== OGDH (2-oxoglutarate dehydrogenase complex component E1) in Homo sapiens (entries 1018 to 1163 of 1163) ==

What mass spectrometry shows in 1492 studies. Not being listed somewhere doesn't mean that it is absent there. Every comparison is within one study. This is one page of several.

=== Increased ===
• day 4 vs day 0 of neuronal differentiation, in H9 human embryonic stem cells differentiating into induced neurons by NGN2 induction: 1.5x (n=2)
• day 6 vs day 0 of neuronal differentiation, in H9 human embryonic stem cells differentiating into induced neurons by NGN2 induction: 1.4x (n=2); this study has 3 more such comparisons
• 9 days of differentiation vs undifferentiated iPSCs, in human iPSC-derived NGN2-induced glial-free excitatory neurons (igNeurons) differentiated from iPSCs: 2.3x (n=3)
• day 40 neurons vs undifferentiated iPSCs, in human iPSC-derived NGN2-induced glial-free excitatory neurons (igNeurons) differentiated from iPSCs: 3.1x (n=3)
• day 7 of neuronal induction vs undifferentiated iPSCs, in human iPSC-derived cells carrying doxycycline-inducible NGN2, cultured feeder-free: 1.8x (n=3)
• day 14 of neuronal induction vs undifferentiated iPSCs, in human iPSC-derived cells carrying doxycycline-inducible NGN2, cultured feeder-free: 1.7x (n=3)
• day 60 vs day 5 of maturation, wild type, in human iPSC-derived cardiomyocytes: 6.5x (n=3)
• day 60 vs day 5 of maturation, cTnC D65A mutant, in human iPSC-derived cardiomyocytes: 3.1x (n=3)
• iPSC-derived endothelial cells (day 21) vs undifferentiated iPSCs, in human iPSC-derived endothelial cells vs human induced pluripotent stem cells: 1.8x (n=3)
• day 17 of differentiation vs day 0, in human induced pluripotent stem cells differentiated into keratinocytes in culture: 2x (n=5)
• day 3 vs day 0 of doxycycline-induced NGN3 differentiation, in human NGN3-inducible iPSC-derived neurons (NGN3m line) differentiated in culture: 1.7x (n=3)
• day 5 vs day 0 of doxycycline-induced NGN3 differentiation, in human NGN3-inducible iPSC-derived neurons (NGN3m line) differentiated in culture: 2.7x (n=3)
• day 5 vs day 3 of doxycycline-induced NGN3 differentiation, in human NGN3-inducible iPSC-derived neurons (NGN3m line) differentiated in culture: 1.5x (n=3)
• day 11 of differentiation vs day 0 iPSCs, in human Ff-I01 iPSCs differentiated into hepatocyte-like cells in 2D culture: 1.4x (n=3)
• day 13 of differentiation vs day 0 iPSCs, in human Ff-I01 iPSCs differentiated into hepatocyte-like cells in 2D culture: 2.3x (n=3)
• day 17 of differentiation vs day 0 iPSCs, in human Ff-I01 iPSCs differentiated into hepatocyte-like cells in 2D culture: 2.7x (n=2)
• day 21 of differentiation vs day 0 iPSCs, in human Ff-I01 iPSCs differentiated into hepatocyte-like cells in 2D culture: 1.9x (n=3)
• apical-out suspension culture vs Matrigel culture, both in differentiation medium for 6 days, in human jejunal enteroids derived from adult stem cells: 2.3x (n=4)
• PMA vs untreated, in SNORD127-inactivated cells, in human K562 cells with SNORD127 gene inactivated: 1.7x (n=3)
• PMA vs untreated, in SNORD98-inactivated cells, in human K562 cells with SNORD98 gene inactivated: 1.6x (n=4)
• PMA vs untreated, in SNORD91A-inactivated cells, in human K562 cells with SNORD91A gene inactivated: 1.8x (n=4)
• differentiation day 2 (48 h) vs proliferating myoblasts (day -1), in immortalized human KM155C25 skeletal muscle satellite cells: 1.3x (n=3)
• differentiation day 3 (72 h) vs proliferating myoblasts (day -1), in immortalized human KM155C25 skeletal muscle satellite cells: 1.6x (n=3)
• differentiation day 4 (96 h) vs proliferating myoblasts (day -1), in immortalized human KM155C25 skeletal muscle satellite cells: 1.7x (n=3)
• severe alcohol-related hepatitis vs alcohol-related cirrhosis, in RIPA-insoluble protein fraction of human liver tissue: 1.9x (n=11)
• 10 nM R1881 vs ethanol vehicle, in human LNCaP cells grown in charcoal-stripped serum medium: 1.8x (n=3)
• M1 macrophages vs monocytes, in monocyte-derived myeloid cells from healthy human blood donors vs monocytes from healthy human blood donors: 1.7x (n=3)
• co-culture with neural progenitor cells vs spheroids alone, in human MCF-7 breast cancer cells FACS-sorted from 3D spheroids: 2x (n=4)
• palbociclib (7 days) vs DMSO, in serum-containing medium, in human MDA-MB-231 breast cancer cells: 1.6x (n=2)
• palbociclib (7 days) vs DMSO, serum-free medium for the last 24 h, in human MDA-MB-231 breast cancer cells: 1.5x (n=3)
• radioresistant vs parental (radiosensitive), in human MDA-MB-231 triple-negative breast cancer cells: 1.7x (n=3)
• E14 (1 µM, 18 h) vs DMSO, in human MM.1S multiple myeloma cells: 1.8x (n=4)
• RMC-7977 (168 h) vs DMSO, in human PANC-1 pancreatic cancer cells: 1.6x (n=3)
• day 59 duct-like organoids vs day 13 pancreatic progenitors, in pancreatic cells differentiated in vitro from human embryonic stem cell line HUES8: 1.5x (n=3)
• 5 uM brequinar (7 days) vs DMSO, in human PaTu-8902 pancreatic cancer cells: 1.5x (n=3)
• 5 uM brequinar (24 h) vs DMSO, in human PaTu-8988T pancreatic cancer cells: 1.4x (n=3)
• ZNF217 knockout vs wild type, in human RC-K8 lymphoma cell clones: 1.3x (n=4)
• differentiated vs undifferentiated, wild type, in human SH-SY5Y neuroblastoma cells: 2.6x (n=3)
• retinoic acid in 10% FBS for 6 days vs undifferentiated, in human SH-SY5Y neuroblastoma cells: 2x (n=3)
• retinoic acid then retinoic acid plus TPA in 10% FBS for 6 days vs undifferentiated, in human SH-SY5Y neuroblastoma cells: 2x (n=3)
• retinoic acid then retinoic acid plus TPA in 3% FBS for 6 days vs undifferentiated, in human SH-SY5Y neuroblastoma cells: 1.8x (n=3)
• differentiation for 10 days vs undifferentiated, wild type, in human SH-SY5Y neuroblastoma cells: 2x (n=3)
• long-term endurance training vs untrained, in men, in vastus lateralis skeletal muscle of adult men: 1.6x (n=9)
• long-term endurance training vs untrained, in women, in vastus lateralis skeletal muscle of adult women: 1.5x (n=8)
• FB23-2 (8 µM, 24 h) vs DMSO, in patient-derived SU-DIPGXIII diffuse midline glioma cells: 2.1x (n=3)
• MZ1-resistant vs parental, in human SUM159 breast cancer cells: 1.7x (n=4)
• oxaliplatin vs untreated, both with scramble siRNA, in human SW620 colorectal cancer cells: 3.3x (n=3)
• oxaliplatin vs untreated, both with OGT knockdown, in human SW620 colorectal cancer cells: 2.9x (n=3)
• MVA infection (12 h) vs mock-infected (12 h), in PMA-differentiated human THP-1 macrophages: 1.3x (n=2)
• PMA-differentiated M0 macrophages vs undifferentiated THP-1 monocytes, in PMA-differentiated human THP-1 macrophages vs human THP-1 cells: 3.1x (n=3)
• temozolomide for 6 days vs untreated, in human U251 glioblastoma cells under continuous temozolomide treatment: 1.6x (n=5)
• temozolomide for 10 days vs untreated, in human U251 glioblastoma cells under continuous temozolomide treatment: 1.5x (n=5)
• TBXT-inhibiting DARPin D4 vs control DARPin E3_5, both with non-targeting sgRNA, in human UM-Chor1 chordoma cells expressing Cas9: 1.6x (n=3)

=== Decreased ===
• EBV infection (4 days) vs uninfected, in primary B cells isolated from human peripheral blood and cultured: 1.5x (n=3)
• EBV infection (7 days) vs uninfected, in primary B cells isolated from human peripheral blood and cultured: 1.7x (n=3)
• EBV infection (14 days) vs uninfected, in primary B cells isolated from human peripheral blood and cultured: 1.5x (n=3)
• EBV infection (28 days) vs uninfected, in primary B cells isolated from human peripheral blood and cultured: 1.4x (n=3)
• c9+FTLD-TDP vs healthy control, in brain tissue from human donors: 1.5x (n=10)
• triple-negative breast tumor vs matched adjacent non-tumor tissue, in surgically resected breast tissue from patients with triple-negative breast cancer: 1.7x (n=9)
• BT-549 triple-negative breast cancer cells vs non-tumorigenic MCF-10A cells, in human BT-549 breast cancer cells vs human MCF-10A breast epithelial cells: 3x (n=9)
• 3D culture vs 2D culture, in human C3A hepatocellular carcinoma cells: 1.8x (n=3)
• day 43 vs day 0 of differentiation, in human cerebral organoids derived from stem cells: 1.3x (n=4)
• day 70 vs day 0 of differentiation, in human cerebral organoids derived from stem cells: 1.3x (n=4)
• day 120 vs day 0 of differentiation, in human cerebral organoids derived from stem cells: 1.5x (n=4)
• ATP5MG-tFT vs ILE-Deg-tFT expression, in human HEK293 Flp-In T-REx cells: 1.5x (n=4)
• HNF4A DNA-binding domain deletion vs wild type, at day 9, in hepatic progenitor cells (day 9 of differentiation) derived from human embryonic stem cells: 2.1x (n=4)
• HNF4A DNA-binding domain deletion vs wild type, at day 16, in immature hepatocytes (day 16 of differentiation) derived from human embryonic stem cells: 2.5x (n=4)
• iPSC 201B7 vs parental dermal fibroblasts, in human induced pluripotent stem cells 201B7 vs human dermal fibroblasts HDF1388 in culture: 1.9x (n=3)
• day 4 of differentiation vs day 0 iPSCs, in human Ff-I01 iPSCs differentiated into hepatocyte-like cells in 2D culture: 1.4x (n=2)
• MYLIP knockdown vs non-targeting control, in lysosomes isolated by Lyso-IP from human K562 CRISPRi cells (total lysosomal extract): 1.4x (n=3)
• day 34 vs day 22 of differentiation, in kidney organoids differentiated from human induced pluripotent stem cells: 1.6x (n=3)
• hepatocellular carcinoma tumor vs adjacent non-tumor tissue, in liver tissue from patients with hepatocellular carcinoma: 1.7x (n=124)
• hepatocellular carcinoma vs intrahepatic cholangiocarcinoma on normal liver, in fresh-frozen tumour tissue from patients with liver or bile duct cancers: 1.7x (n=6)
• hepatocellular carcinoma tumor vs matched adjacent non-tumor tissue, in liver tissue of hepatocellular carcinoma patients: 1.8x (n=8)
• lymphocyte-rich hepatocellular carcinoma vs adjacent normal tissue, in formalin-fixed paraffin-embedded liver tissue from patients with hepatocellular carcinoma: 1.6x (n=13)
• fibrotic honeycomb airways vs non-fibrotic control airways, in airway cells laser-microdissected from human lung tissue sections: 1.5x (n=6)
• TR-57 (150 nM, 48 h) vs DMSO vehicle, in human MDA-MB-231 triple-negative breast cancer cells: 2.7x (n=11)
• MDA-MB-231 triple-negative breast cancer cells vs non-tumorigenic MCF-10A cells, in human MDA-MB-231 breast cancer cells vs human MCF-10A breast epithelial cells: 2.6x (n=9)
• formalin-fixed paraffin-embedded vs fresh frozen preservation, in WHO grade I meningioma tumour tissue from patients: 1.9x (n=8)
• M2c (M-CSF, then IL-10) vs M1 (GM-CSF, then LPS and IFN-γ), in primary human monocyte-derived macrophages differentiated in vitro from blood CD14+ monocytes: 2x (n=4)
• pancreatoblastoma vs normal, in formalin-fixed paraffin-embedded pancreas tissue from people: 1.7x (n=9)
• periprosthetic joint infection vs non-infectious arthroplasty failure, in sonicate fluid from arthroplasty components removed at revision surgery from people: 3.4x (n=24)
• TNF plus cycloheximide (24 h) vs before treatment, in culture supernatant of human THP-1 cells: 6.9x (n=4)
• c-Myc transformed vs hTERT/SV40 immortalized, in human TIG-3 diploid fibroblasts: 1.7x (n=4)
• fibroid vs myometrium, in uterine fibroid tissue from women undergoing surgery vs uterine myometrium tissue from women undergoing surgery for uterine fibroids: 1.4x (n=39)
• severe obesity vs non-obese controls, in visceral abdominal adipose tissue of adults: 1.5x (n=16)

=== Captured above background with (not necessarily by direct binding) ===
• anti-PP4C vs IgG, control shRNA, in immunoprecipitates from human 59M ovarian cancer cells: quantified only in ctrl PP4C IP (n=3)
• anti-SND1 pull-down vs IgG, uninfected cells, in co-immunoprecipitations from human A549-ACE2 cells: 3.7x (n=2)
• anti-SND1 pull-down vs IgG, SARS-CoV-2 infected cells, in co-immunoprecipitations from human A549-ACE2 cells: 3.9x (n=2)
• TCL1A antibody pull-down vs IgG isotype control, in immunoprecipitates from human chronic lymphocytic leukemia cells vs immunoprecipitates from human B-cell lysates: 11x (n=3)
• modified AMANZI A RNA pull-down vs sense control RNA pull-down, in RNA pull-downs from nuclear extract of human cultured cells: quantified only in AMANZI A modified (n=3)
• Ub-ADPr probe pull-down vs Ub75 control probe, without H2O2, in streptavidin pull-downs of biotinylated ubiquitin probes from human cell lysate: 350x (n=3)
• CD47 delta TM pull-down vs control vector, in anti-HA pull-downs from human glioblastoma cells: 2.5x (n=4)
• HA lysosome IP vs FLAG control IP, both DMSO-treated, in lysosome immunoprecipitates (LysoIP, HA-tagged) from patient-derived glioblastoma stem-like cells vs FLAG-tag control immunoprecipitates from patient-derived glioblastoma stem-like cells: 4.8x (n=4)
• HA lysosome IP vs FLAG control IP, both mepazine-treated, in lysosome immunoprecipitates (LysoIP, HA-tagged) from patient-derived glioblastoma stem-like cells vs FLAG-tag control immunoprecipitates from patient-derived glioblastoma stem-like cells: 2.2x (n=4)
• IQGAP3 promoter region 1 DNA pull-down vs control pull-down, in biotinylated DNA pull-downs from nuclear extracts of human glioblastoma stem cells: 7.3x (n=2)
• IQGAP3 promoter region 2 DNA pull-down vs control pull-down, in biotinylated DNA pull-downs from nuclear extracts of human glioblastoma stem cells: 7.9x (n=2)
• BioID2-CLUH vs GFP-BioID2, in streptavidin pull-downs of biotinylated proteins from human HCT116 cells: quantified only in BioID2-CLUH (n=3)
• anti-HUWE1 pull-down vs IgG control, in parental cells, in immunoprecipitates from human HCT116 cells: 4.9x (n=3)
• anti-HUWE1 pull-down vs IgG control, in HUWE1-WT cells, in immunoprecipitates from human HCT116 cells: 5.2x (n=3)
• HUWE1 pull-down vs IgG control, parental cells, in immunoprecipitates from parental human HCT116 cells: quantified only in Parental HUWE1 IP (n=3)
• HUWE1 pull-down vs IgG control, HUWE1-WT cells, in immunoprecipitates from human HCT116 cells with the wild-type HUWE1 cysteine re-introduced at the endogenous locus: quantified only in WT HUWE1 IP (n=3)
• MTS-APEX2 labelling pull-down vs negative control, in streptavidin pull-downs of biotin-labelled proteins from human HEK293 cells expressing mitochondrial matrix-targeted APEX2: 17x (n=3)
• Strep-tagged ubiquitin pull-down vs empty beads, in Strep-Tactin pull-downs from human HEK293T whole cell extract: 62x (n=3)
• SunTag-tagged PFN1 C71G vs untagged PFN1 C71G, in streptavidin pull-downs from methanol-fixed human HEK293T cells expressing profilin 1 variants, labelled in trans with antibody-APEX2: 2.9x (n=3)
• PRICKLE2 miniTurboID vs miniTurboID alone, in streptavidin pull-downs of biotinylated proteins from human HEK293 T-REx cells expressing miniTurboID-V5: 4.7x (n=5)
• PRICKLE3 miniTurboID vs miniTurboID alone, in streptavidin pull-downs of biotinylated proteins from human HEK293 T-REx cells expressing miniTurboID-V5: 4x (n=5)
• p53 pull-down vs IgG control, in starvation medium, in anti-p53 (DO1) RIME pull-downs from nuclei of human HepG2 cells: 13x (n=3)
• CXXC1 pull-down vs IgG control, in anti-IgG, anti-CXXC1 and anti-SETD1 immunoprecipitations from human multiple myeloma cells: 4x (n=4)
• anti-BCOR pull-down vs rabbit IgG, DMSO-treated cells, in RIME pull-downs from human OCI-Ly7 lymphoma cells: 3.6x (n=4)
• endocytosed biotinylated capture vs control capture, hypoxia, in streptavidin pull-downs from patient-derived glioblastoma culture U3047MG: 3.4x (n=3)

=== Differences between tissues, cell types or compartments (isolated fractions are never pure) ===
• embryonal carcinoma cells vs foreskin fibroblasts, in Homo sapiens: 1.6x lower (n=3)
• density fraction 4 (endo-lysosomal-enriched EVs) vs fraction 1 (plasma membrane-enriched EVs), in extracellular vesicles isolated by density gradient from postmortem brain tissue of individuals with Alzheimer's disease: 1.5x lower (n=8)
• density fraction 7 (mitochondria-enriched EVs) vs fraction 4 (endo-lysosomal-enriched EVs), in extracellular vesicles isolated by density gradient from postmortem brain tissue of individuals with Alzheimer's disease: 4.4x higher (n=8)
• density fraction 8 vs fraction 1, in extracellular vesicles isolated by density gradient from postmortem brain tissue of individuals with Alzheimer's disease: 5x higher (n=5)
• membrane/organelle fraction vs cytosol, resting cells, in Homo sapiens CD4+ T cells: 6.6x higher (n=3)
• exomeres vs extracellular vesicle pellet, 3D culture, in conditioned medium of human DiFi colorectal cancer cells: quantified only in Exomere 3D (n=3)
• fibroblasts vs embryonic stem cells, in Homo sapiens: 2.3x higher (n=3)
• fibroblastic focus vs adjacent alveoli, in Homo sapiens: 1.8x lower (n=6)
• fibroblastic foci vs IPF alveoli, in laser-capture microdissected formalin-fixed lung tissue from humans: 1.8x lower (n=12)
• fibroblasts vs iPSCs, in Homo sapiens: 1.4x higher (n=3)
• tumor cell regions vs cancer-associated fibroblast regions, in Homo sapiens: 1.8x higher (n=3)
• HCT116 vs HCT15 cells, both with BSA vehicle, in Homo sapiens: 1.8x lower (n=6)
• microsomes vs cell lysate, in human HEK293T cells expressing cleavable epitope-tagged REEP5: 1.9x lower (n=3)
• microsomes vs cell lysate, in human HEK293T cells expressing cleavable epitope-tagged SEC61b: 2.6x lower (n=3)
• hepatic stellate cells vs hepatocytes, in Homo sapiens: 2.3x lower (n=3)
• HT-29 cells vs iPSCs, in Homo sapiens: 1.4x higher (n=3)
• Huh-7 Lunet hepatoma cells vs HEK293 cells, in Homo sapiens: 1.5x higher (n=4)
• HUVECs vs iPSCs, in Homo sapiens: 2.3x higher (n=3)
• hiPS cells vs HEK293 cells, both carrying inducible KRAB-dCas9, in Homo sapiens: 4x higher (n=3)
• 30,000 g pellet vs 10,000 g pellet, in extracellular vesicles from conditioned medium of human Jurkat cells: 9.2x lower (n=3)
• 100,000 g pellet vs 10,000 g pellet, in extracellular vesicles from conditioned medium of human Jurkat cells: quantified only in 10K pellet (n=3)
• KURAMOCHI vs CAOV3 cells, in Homo sapiens: 2.1x lower (n=6)
• liver sinusoidal endothelial cells vs hepatocytes, in Homo sapiens: 2.4x lower (n=3)
• low-density vs normal-density neutrophils, both after surgery, in Homo sapiens: 2.7x higher (n=4)
• MCF-7 vs HEK293 cells, in Homo sapiens: 3.6x higher (n=3)
• MoVes vs small EVs, in extracellular vesicles from human MDA-MB-231 breast cancer cells: 58x higher (n=3)
• monocytes vs CD8+ T cells, in Homo sapiens: 1.9x lower (n=4)
• hSYN1::dTomato+ neurons vs SOX2::EGFP+ progenitors at day 40, in Homo sapiens: 1.4x higher (n=3)
• hSYN1::dTomato+ neurons vs SOX2::EGFP+ progenitors at day 60, in Homo sapiens: 1.6x higher (n=3)
• hSYN1::dTomato+ neurons vs SOX2::EGFP+ progenitors at day 90, in Homo sapiens: 1.5x higher (n=3)
• extracellular vesicles vs whole cell lysate, in Homo sapiens trophectoderm stem cells: 4.6x lower (n=6)
• white matter vs cortex in control brain, in laser-microdissected formalin-fixed post-mortem human brain tissue: 2.5x lower (n=3)

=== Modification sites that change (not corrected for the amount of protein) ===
• K251 acetylation (Q02218): HDAC3 knockout with catalytically inactive HDAC3 vs wild type, in human HAP1 cells: 1.4x lower (n=3)
• K577 acetylation (Q02218): KANSL2 knockout vs wild type, in human JJN3 multiple myeloma cells: 1.7x lower (n=4)
• Y968 phosphorylation (Q02218): 10% serum (10 min) vs untreated, in human BT-474 cells: 22x lower (n=4)